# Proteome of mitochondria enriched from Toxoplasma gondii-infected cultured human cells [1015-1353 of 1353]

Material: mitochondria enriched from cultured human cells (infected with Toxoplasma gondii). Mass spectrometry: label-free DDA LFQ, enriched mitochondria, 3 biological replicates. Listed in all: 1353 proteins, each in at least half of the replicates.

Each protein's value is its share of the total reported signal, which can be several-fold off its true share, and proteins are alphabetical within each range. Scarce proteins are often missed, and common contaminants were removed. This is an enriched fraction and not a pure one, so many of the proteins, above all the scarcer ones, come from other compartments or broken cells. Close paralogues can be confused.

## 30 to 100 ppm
* AAAS [Q9NRG9]
* AASS [Q9UDR5]
* ATXN2L [Q8WWM7]
* BCS1L [Q9Y276]
* BTF3 [P20290]
* C1orf174 [Q8IYL3]
* CBR4 [Q8N4T8]
* CCDC86 [Q9H6F5]
* CCSAP [Q6IQ19]
* CDK5RAP3 [Q96JB5]
* CEP131 [Q9UPN4]
* CHCHD4 [Q8N4Q1]
* CKAP2 [Q8WWK9]
* COQ8B [Q96D53]
* COQ9 [O75208]
* COX11 [Q9Y6N1]
* CPT1A [P50416]
* DARS1 [P14868]
* DCXR [Q7Z4W1]
* DDX56 [Q9NY93]
* DIABLO [Q9NR28]
* EIF3B [P55884]
* EMC4 [Q5J8M3]
* EMC8 [O43402]
* ESYT1 [Q9BSJ8]
* FAHD1 [Q6P587]
* FOXRED1 [Q96CU9]
* GAPDH [P04406]
* GHITM [Q9H3K2]
* GPX1 [P07203]
* GRWD1 [Q9BQ67]
* HEXIM1 [O94992]
* HIBADH [P31937]
* HMGA1 [P17096]
* IK [Q13123]
* IKBIP [Q70UQ0]
* ILVBL [A1L0T0]
* LYRM2 [Q9NU23]
* MACROD1 [Q9BQ69]
* MAP7D1 [Q3KQU3]
* MPST [P25325]
* MTFR2 [Q6P444]
* MTG2 [Q9H4K7]
* MTX3 [Q5HYI7]
* NFXL1 [Q6ZNB6]
* NOP10 [Q9NPE3]
* NUFIP2 [Q7Z417]
* OBSL1 [O75147]
* PEF1 [Q9UBV8]
* PLGRKT [Q9HBL7]
* PPIL3 [Q9H2H8]
* PPOX [P50336]
* PRPF19 [Q9UMS4]
* PRPF6 [O94906]
* RAB1A [P62820]
* RAB2A [P61019]
* RANBP2 [P49792]
* RANGAP1 [P46060]
* RIOK2 [Q9BVS4]
* RSL1D1 [O76021]
* SDHAF3 [Q9NRP4]
* SDHD [O14521]
* SERBP1 [Q8NC51]
* SLC30A9 [Q6PML9]
* SLU7 [O95391]
* SMDT1 [Q9H4I9]
* SNW1 [Q13573]
* SREK1IP1 [Q8N9Q2]
* STEEP1 [Q9H5V9]
* STX18 [Q9P2W9]
* TCF25 [Q9BQ70]
* TGGT1_212290 [S7UVX4] from Toxoplasma gondii
* TGGT1_229670 [A0A125YRX1] from Toxoplasma gondii
* TGGT1_231140 [S7V273] from Toxoplasma gondii
* TGGT1_233480 [S7WBY8] from Toxoplasma gondii
* TGGT1_267060 [S7VPP6] from Toxoplasma gondii
* TGGT1_308090 [A0A125YX85] from Toxoplasma gondii
* THYN1 [Q9P016]
* TMPO [P42166]
* TRMU [O75648]
* TRUB1 [Q8WWH5]
* TSPO [P30536]
* TXN2 [Q99757]
* U2SURP [O15042]
* UIMC1 [Q96RL1]
* USP30 [Q70CQ3]
* ZCCHC17 [Q9NP64]
* ZMPSTE24 [O75844]

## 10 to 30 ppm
* Long-chain-fatty-acid--CoA ligase 1 (ACSL1) [P33121]
* Actin, cytoplasmic 1 (ACTB) [P60709]
* Cytosolic 10-formyltetrahydrofolate dehydrogenase (ALDH1L1) [O75891]
* Methylmalonate-semialdehyde/malonate-semialdehyde dehydrogenase [acylating], mitochondrial (ALDH6A1) [Q02252]
* Fructose-bisphosphate aldolase A (ALDOA) [P04075]
* 2-oxoisovalerate dehydrogenase subunit beta, mitochondrial (BCKDHB) [P21953]
* Bcl-2-like protein 11 (BCL2L11) [O43521]
* Bcl-2-associated transcription factor 1 (BCLAF1) [Q9NYF8]
* Uncharacterized protein C15orf61 (C15orf61) [A6NNL5]
* UPF0488 protein C8orf33 (C8orf33) [Q9H7E9]
* Coiled-coil domain-containing protein 127 (CCDC127) [Q96BQ5]
* Coiled-coil domain-containing protein 8 (CCDC8) [Q9H0W5]
* T-complex protein 1 subunit beta (CCT2) [P78371]
* T-complex protein 1 subunit gamma (CCT3) [P49368]
* Cell division cycle 7-related protein kinase (CDC7) [O00311]
* Chloride channel CLIC-like protein 1 (CLCC1) [Q96S66]
* N-acylneuraminate cytidylyltransferase (CMAS) [Q8NFW8]
* Cx9C motif-containing protein 4 (CMC4) [P56277]
* NADPH-dependent 3-demethoxyubiquinone 3-hydroxylase, mitochondrial (COQ7) [Q99807]
* Cytochrome c oxidase assembly protein COX19 (COX19) [Q49B96]
* Probable ATP-dependent RNA helicase DDX46 (DDX46) [A0A0C4DG89]
* Probable ATP-dependent RNA helicase DDX6 (DDX6) [P26196]
* ATP-dependent RNA helicase A (DHX9) [Q08211]
* DnaJ homolog subfamily B member 12 (DNAJB12) [Q9NXW2]
* DnaJ homolog subfamily C member 10 (DNAJC10) [Q8IXB1]
* DnaJ homolog subfamily C member 7 (DNAJC7) [Q99615]
* Deoxynucleotidyltransferase terminal-interacting protein 1 (DNTTIP1) [Q9H147]
* Deoxynucleotidyltransferase terminal-interacting protein 2 (DNTTIP2) [Q5QJE6]
* Desmoplakin (DSP) [P15924]
* Eukaryotic translation elongation factor 1 epsilon-1 (EEF1E1) [O43324]
* Elongation factor 2 (EEF2) [P13639]
* Etoposide-induced protein 2.4 homolog (EI24) [O14681]
* Eukaryotic translation initiation factor 2 subunit 2 (EIF2S2) [P20042]
* Eukaryotic translation initiation factor 3 subunit E (EIF3E) [P60228]
* Eukaryotic translation initiation factor 3 subunit F (EIF3F) [O00303]
* Eukaryotic translation initiation factor 3 subunit K (EIF3K) [Q9UBQ5]
* Eukaryotic translation initiation factor 3 subunit L (EIF3L) [Q9Y262]
* Eukaryotic translation initiation factor 4 gamma 2 (EIF4G2) [P78344]
* ER membrane protein complex subunit 10 (EMC10) [Q5UCC4]
* Endonuclease G, mitochondrial (ENDOG) [Q14249]
* Endoplasmic reticulum resident protein 29 (ERP29) [P30040]
* FAST kinase domain-containing protein 1, mitochondrial (FASTKD1) [Q53R41]
* Protein fem-1 homolog B (FEM1B) [Q9UK73]
* Peptidyl-prolyl cis-trans isomerase FKBP10 (FKBP10) [Q96AY3]
* Glycine cleavage system H protein, mitochondrial (GCSH) [P23434]
* Ribosome-releasing factor 2, mitochondrial (GFM2) [Q969S9]
* Glycine dehydrogenase (decarboxylating), mitochondrial (GLDC) [P23378]
* Guanine nucleotide-binding protein G(s) subunit alpha isoforms short (GNAS) [P63092]
* Guanine nucleotide-binding protein G(I)/G(S)/G(O) subunit gamma-12 (GNG12) [Q9UBI6]
* Guanine nucleotide-binding protein-like 3-like protein (GNL3L) [Q9NVN8]
* Glyoxylate reductase/hydroxypyruvate reductase (GRHPR) [Q9UBQ7]
* GrpE protein homolog 2, mitochondrial (GRPEL2) [Q8TAA5]
* 5-taurinomethyluridine-[tRNA] synthase subunit GTPB3, mitochondrial (GTPBP3) [Q969Y2]
* GTP-binding protein 4 (GTPBP4) [Q9BZE4]
* Histone H1.0 (H1-0) [P07305]
* Histone H1.10 (H1-10) [Q92522]
* Histone H2B type 3-B (H2BC26) [Q8N257]
* Very-long-chain (3R)-3-hydroxyacyl-CoA dehydratase 3 (HACD3) [Q9P035]
* Hydroxyacylglutathione hydrolase, mitochondrial (HAGH) [Q16775]
* HLA class I histocompatibility antigen, C alpha chain (HLA-C) [P10321]
* Non-histone chromosomal protein HMG-14 (HMGN1) [P05114]
* Heterogeneous nuclear ribonucleoprotein A0 (HNRNPA0) [Q13151]
* Heat shock 70 kDa protein 13 (HSPA13) [P48723]
* Insulin-like growth factor 2 mRNA-binding protein 3 (IGF2BP3) [O00425]
* Mitochondrial inner membrane protease subunit 2 (IMMP2L) [Q96T52]
* INO80 complex subunit B (INO80B) [Q9C086]
* Lysine-specific demethylase 4D (KDM4D) [Q6B0I6]
* KH domain-containing, RNA-binding, signal transduction-associated protein 1 (KHDRBS1) [Q07666]
* Kelch domain-containing protein 4 (KLHDC4) [Q8TBB5]
* L-lactate dehydrogenase A chain (LDHA) [P00338]
* Lanosterol synthase (LSS) [P48449]
* Acyl-protein thioesterase 1 (LYPLA1) [O75608]
* Mitochondrial assembly of ribosomal large subunit protein 1 (MALSU1) [Q96EH3]
* E3 ubiquitin-protein ligase MARCHF5 (MARCHF5) [Q9NX47]
* Enoyl-[acyl-carrier-protein] reductase, mitochondrial (MECR) [Q9BV79]
* Mediator of RNA polymerase II transcription subunit 19 (MED19) [A0JLT2]
* Protein MGARP (MGARP) [Q8TDB4]
* Macrophage migration inhibitory factor (MIF) [P14174]
* Malectin (MLEC) [Q14165]
* Myeloid leukemia factor 1 (MLF1) [P58340]
* Mpv17-like protein 2 (MPV17L2) [Q567V2]
* Magnesium transporter MRS2 homolog, mitochondrial (MRS2) [Q9HD23]
* Mitochondrial fission regulator 1-like (MTFR1L) [Q9H019]
* 5-taurinomethyluridine-[tRNA] synthase subunit MTO1, mitochondrial (MTO1) [Q9Y2Z2]
* Mitochondrial translation release factor in rescue (MTRFR) [Q9H3J6]
* Matrix remodeling associated 7 (MXRA7) [K7EQX8]
* Protein arginine methyltransferase NDUFAF7, mitochondrial (NDUFAF7) [Q7L592]
* NADH dehydrogenase [ubiquinone] 1 alpha subcomplex assembly factor 8 (NDUFAF8) [A1L188]
* Nuclear transcription factor Y subunit alpha (NFYA) [P23511]
* NLR family member X1 (NLRX1) [Q86UT6]
* Nucleolar protein 14 (NOP14) [P78316]
* Endonuclease III-like protein 1 (NTHL1) [P78549]
* Iron-sulfur cluster transfer protein NUBPL (NUBPL) [Q8TB37]
* Acyl-coenzyme A diphosphatase NUDT19 (NUDT19) [A8MXV4]
* Nuclear pore membrane glycoprotein 210 (NUP210) [Q8TEM1]
* Protein odr-4 homolog (ODR4) [Q5SWX8]
* Oxysterol-binding protein-related protein 8 (OSBPL8) [Q9BZF1]
* Parkinson disease protein 7 (PARK7) [Q99497]
* Choline-phosphate cytidylyltransferase A (PCYT1A) [P49585]
* [Pyruvate dehydrogenase (acetyl-transferring)] kinase isozyme 1, mitochondrial (PDK1) [Q15118]
* Peroxisomal biogenesis factor 3 (PEX3) [P56589]
* Phosphatidylinositol transfer protein beta isoform (PITPNB) [P48739]
* Probable thioesterase PNKD (PNKD) [Q8N490]
* DNA polymerase subunit gamma-1 (POLG) [P54098]
* Peroxiredoxin-1 (PRDX1) [Q06830]
* PRELI domain-containing protein 1, mitochondrial (PRELID1) [Q9Y255]
* Pre-mRNA-processing factor 40 homolog A (PRPF40A) [O75400]
* Peroxiredoxin-like 2A (PRXL2A) [Q9BRX8]
* Polypyrimidine tract-binding protein 1 (PTBP1) [P26599]
* Pentatricopeptide repeat-containing protein 2, mitochondrial (PTCD2) [Q8WV60]
* Transcriptional activator protein Pur-alpha (PURA) [Q00577]
* tRNA pseudouridine synthase-like 1 (PUSL1) [Q8N0Z8]
* Ras-related C3 botulinum toxin substrate 1 (RAC1) [P63000]
* Ras-related protein Ral-A (RALA) [P11233]
* Arginine--tRNA ligase, cytoplasmic (RARS1) [P54136]
* RNA-binding protein 14 (RBM14) [Q96PK6]
* RNA-binding protein 25 (RBM25) [P49756]
* Reticulocalbin-1 (RCN1) [Q15293]
* Receptor expression-enhancing protein 5 (REEP5) [Q00765]
* Rho-related GTP-binding protein RhoG (RHOG) [P84095]
* Ribonuclease H1 (RNASEH1) [O60930]
* Ribosomal protein uL24-like (RPL26L1) [Q9UNX3]
* Small ribosomal subunit protein eS21 (RPS21) [P63220]
* Reticulon-3 (RTN3) [O95197]
* Phosphatidylinositol-3-phosphatase SAC1 (SACM1L) [Q9NTJ5]
* Secretory carrier-associated membrane protein 3 (SCAMP3) [O14828]
* Epimerase family protein SDR39U1 (SDR39U1) [Q9NRG7]
* Sentrin-specific protease 2 (SENP2) [Q9HC62]
* Splicing factor 3B subunit 1 (SF3B1) [O75533]
* Sphingosine-1-phosphate lyase 1 (SGPL1) [O95470]
* NAD-dependent protein deacetylase sirtuin-7 (SIRT7) [Q9NRC8]
* Solute carrier family 25 member 16 (SLC25A16) [P16260]
* Kidney mitochondrial carrier protein 1 (SLC25A30) [Q5SVS4]
* Amino acid transporter heavy chain SLC3A2 (SLC3A2) [P08195]
* U2 small nuclear ribonucleoprotein A' (SNRPA1) [P09661]
* Small nuclear ribonucleoprotein E (SNRPE) [P62304]
* Small nuclear ribonucleoprotein F (SNRPF) [P62306]
* Sterol O-acyltransferase 1 (SOAT1) [P35610]
* Protein SON (SON) [P18583]
* Transcription factor Sp9 (SP9) [P0CG40]
* Signal peptidase complex subunit 3 (SPCS3) [P61009]
* Signal recognition particle subunit SRP54 (SRP54) [P61011]
* SRSF protein kinase 1 (SRPK1) [Q96SB4]
* Translocon-associated protein subunit gamma (SSR3) [Q9UNL2]
* StAR-related lipid transfer protein 7, mitochondrial (STARD7) [Q9NQZ5]
* Dolichyl-diphosphooligosaccharide--protein glycosyltransferase subunit STT3A (STT3A) [P46977]
* Dolichyl-diphosphooligosaccharide--protein glycosyltransferase subunit STT3B (STT3B) [Q8TCJ2]
* Syntaxin-17 (STX17) [P56962]
* Tubulin epsilon and delta complex protein 1 (TEDC1) [Q86SX3]
* Tubulin epsilon and delta complex protein 2 (TEDC2) [Q7L2K0]
* Transcription elongation factor, mitochondrial (TEFM) [Q96QE5]
* Ribosomal protein RPL8 (TGGT1_204020) [A0A125YV56] from Toxoplasma gondii
* Ribosomal protein RPS15 (TGGT1_213350) [A0A125YHZ1] from Toxoplasma gondii
* 40S ribosomal protein S24 (TGGT1_215460) [S7UQS1] from Toxoplasma gondii
* Transmembrane protein (TGGT1_220240) [S7UH01] from Toxoplasma gondii
* Small ribosomal subunit protein eS1 (TGGT1_232710) [A0A125YZM8] from Toxoplasma gondii
* 40S ribosomal protein S7 (TGGT1_239100) [A0A125YZ18] from Toxoplasma gondii
* Dense granule protein GRA14 (TGGT1_239740) [A0A125YJW1] from Toxoplasma gondii
* 40S ribosomal protein S8 (TGGT1_245460) [S7WHE0] from Toxoplasma gondii
* C3H1-type domain-containing protein (TGGT1_247450) [S7V119] from Toxoplasma gondii
* Ribosomal protein RPL26 (TGGT1_248390) [A0A125YI79] from Toxoplasma gondii
* Histone H2A (TGGT1_261250) [S7UYT4] from Toxoplasma gondii
* 60S ribosomal protein L7a (TGGT1_261570) [A0A125YW74] from Toxoplasma gondii
* 60S ribosomal protein L18a (TGGT1_262670) [A0A125YSP4] from Toxoplasma gondii
* Tubulin beta chain (TGGT1_266960) [A0A125YWG4] from Toxoplasma gondii
* Ribosomal protein RPL32 (TGGT1_267400) [A0A125YTP3] from Toxoplasma gondii
* Ribosomal protein RPL9 (TGGT1_284560) [A0A125YRM1] from Toxoplasma gondii
* Ribosomal protein RPL13A (TGGT1_292130) [A0A125YU05] from Toxoplasma gondii
* Rhoptry protein ROP7 (TGGT1_295110) [A0A125YJ16] from Toxoplasma gondii
* Ribosomal protein RPL4 (TGGT1_309120) [A0A125YTR1] from Toxoplasma gondii
* Ribosomal protein RPL7 (TGGT1_314810) [A0A125YUF5] from Toxoplasma gondii
* Transmembrane protein 70, mitochondrial (TMEM70) [Q9BUB7]
* Thioredoxin-related transmembrane protein 2 (TMX2) [Q9Y320]
* Protein disulfide-isomerase TMX3 (TMX3) [Q96JJ7]
* DNA topoisomerase I, mitochondrial (TOP1MT) [Q969P6]
* Cellular tumor antigen p53 (TP53) [P04637]
* tRNA (uracil-5-)-methyltransferase homolog A (TRMT2A) [Q8IZ69]
* tRNA (adenine(58)-N(1))-methyltransferase, mitochondrial (TRMT61B) [Q9BVS5]
* Tetratricopeptide repeat protein 1 (TTC1) [Q99614]
* Tubulin beta-8 chain (TUBB8) [Q3ZCM7]
* Tubulin gamma-1 chain (TUBG1/TUBG2) [P23258]
* Thioredoxin reductase 2, mitochondrial (TXNRD2) [Q9NNW7]
* Nucleolar transcription factor 1 (UBTF) [E9PKP7]
* Regulator of nonsense transcripts 1 (UPF1) [Q92900]
* Vacuolar ATPase assembly protein VMA12 (VMA12) [Q8N511]
* Vacuolar ATPase assembly protein VMA22 (VMA22) [Q96NT0]
* 14-3-3 protein zeta/delta (YWHAZ) [P63104]
* Zinc finger and BTB domain-containing protein 5 (ZBTB5) [O15062]
* E3 ubiquitin-protein ligase ZFP91 (ZFP91) [Q96JP5]

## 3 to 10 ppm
* DNA oxidative demethylase ALKBH2 (ALKBH2) [Q6NS38]
* Ribosome biogenesis protein BMS1 homolog (BMS1) [Q14692]
* Synaptic plasticity regulator PANTS (C22orf39) [Q6P5X5]
* Catalase (CAT) [P04040]
* T-complex protein 1 subunit eta (CCT7) [Q99832]
* Centrosomal AT-AC splicing factor (CENATAC) [Q86UT8]
* Centrosomal protein of 135 kDa (CEP135) [Q66GS9]
* DDB1- and CUL4-associated factor 4 (DCAF4) [Q8WV16]
* ATP-dependent RNA helicase DDX18 (DDX18) [Q9NVP1]
* Derlin-1 (DERL1) [Q9BUN8]
* Dehydrogenase/reductase SDR family member 2, mitochondrial (DHRS2) [Q13268]
* H/ACA ribonucleoprotein complex subunit DKC1 (DKC1) [O60832]
* Thymidylate kinase (DTYMK) [P23919]
* Eukaryotic translation initiation factor 3 subunit H (EIF3H) [O15372]
* Eukaryotic translation initiation factor 4B (EIF4B) [P23588]
* Eukaryotic translation initiation factor 5B (EIF5B) [O60841]
* Protein 4.1 (EPB41) [P11171]
* Phenylalanine--tRNA ligase, mitochondrial (FARS2) [O95363]
* pre-rRNA 2'-O-ribose RNA methyltransferase FTSJ3 (FTSJ3) [Q8IY81]
* RNA-binding protein FUS (FUS) [P35637]
* GATA zinc finger domain-containing protein 1 (GATAD1) [Q8WUU5]
* Guanine nucleotide-binding protein-like 3 (GNL3) [Q9BVP2]
* High mobility group protein B1 (HMGB1/HMGB1P1) [P09429]
* (3R)-3-hydroxyacyl-CoA dehydrogenase (HSD17B8) [Q92506]
* Prelamin-A/C (LMNA) [P02545]
* Core histone macro-H2A.1 (MACROH2A1) [O75367]
* Methionine--tRNA ligase, mitochondrial (MARS2) [Q96GW9]
* Calcium uniporter regulatory subunit MCUb, mitochondrial (MCUB) [Q9NWR8]
* Maternal embryonic leucine zipper kinase (MELK) [Q14680]
* Methionyl-tRNA formyltransferase, mitochondrial (MTFMT) [Q96DP5]
* Nucleosome assembly protein 1-like 1 (NAP1L1) [P55209]
* Protein NipSnap homolog 3A (NIPSNAP3A) [Q9UFN0]
* Uncharacterized protein NKAPD1 (NKAPD1) [Q6ZUT1]
* Nucleolar and coiled-body phosphoprotein 1 (NOLC1) [Q14978]
* Nucleolar protein 56 (NOP56) [O00567]
* Nucleolar protein 58 (NOP58) [Q9Y2X3]
* Centriole and centriolar satellite protein OFD1 (OFD1) [O75665]
* Propionyl-CoA carboxylase alpha chain, mitochondrial (PCCA) [P05165]
* All trans-polyprenyl-diphosphate synthase PDSS2 (PDSS2) [Q86YH6]
* D-3-phosphoglycerate dehydrogenase (PHGDH) [O43175]
* Calcium-independent phospholipase A2-gamma (PNPLA8) [Q9NP80]
* Protein phosphatase PTC7 homolog (PPTC7) [Q8NI37]
* Pre-mRNA-processing-splicing factor 8 (PRPF8) [Q6P2Q9]
* 26S proteasome regulatory subunit 6A (PSMC3) [R4GNH3]
* Phosphatidylserine synthase 1 (PTDSS1) [P48651]
* Ras-related protein Rab-18 (RAB18) [Q9NP72]
* RuvB-like 1 (RUVBL1) [Q9Y265]
* NAD-dependent protein deacetylase sirtuin-3, mitochondrial (SIRT3) [Q9NTG7]
* U5 small nuclear ribonucleoprotein 200 kDa helicase (SNRNP200) [O75643]
* Actin ACT1 (TGGT1_209030) [A0A125YH17] from Toxoplasma gondii
* Protein transport protein Sec61 subunit beta (TGGT1_211040) [A0A125YP58] from Toxoplasma gondii
* 40S ribosomal protein S3 (TGGT1_232300) [S7V3B5] from Toxoplasma gondii
* Myosin A (TGGT1_235470) [S7W634] from Toxoplasma gondii
* Ribosomal protein RPS9 (TGGT1_248480) [A0A125YWF5] from Toxoplasma gondii
* Ribosomal protein RPS14 (TGGT1_263700) [S7W6D1] from Toxoplasma gondii
* Transmembrane protein (TGGT1_299780) [A0A125YGU0] from Toxoplasma gondii
* Ribosomal protein RPL6 (TGGT1_313390) [S7UT72] from Toxoplasma gondii
* Triosephosphate isomerase (TPI1) [P60174]
* Tubulin beta chain (TUBB) [P07437]
* X-ray repair cross-complementing protein 6 (XRCC6) [P12956]

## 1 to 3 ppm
* CLTC [Q00610]

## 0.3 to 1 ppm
* PNN [Q9H307]